## Lactate and TCA cycle acids in untreated wild-type mouse bone marrow-derived macrophages

Resting bone marrow-derived macrophages from wild-type mice were extracted with cold 80% methanol. A targeted triple-quadrupole LC-MS/MS method measured lactate and the TCA cycle acids citrate/isocitrate, succinate, fumarate and malate.

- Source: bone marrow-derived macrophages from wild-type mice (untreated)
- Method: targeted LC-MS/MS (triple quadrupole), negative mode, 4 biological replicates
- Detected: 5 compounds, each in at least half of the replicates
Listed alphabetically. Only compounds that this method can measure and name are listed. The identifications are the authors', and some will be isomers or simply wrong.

- Citric acid or Isocitric acid
- Fumaric acid
- Lactic acid
- Malic acid
- Succinic acid

Citrate and isocitrate are not resolved by this method and are reported together.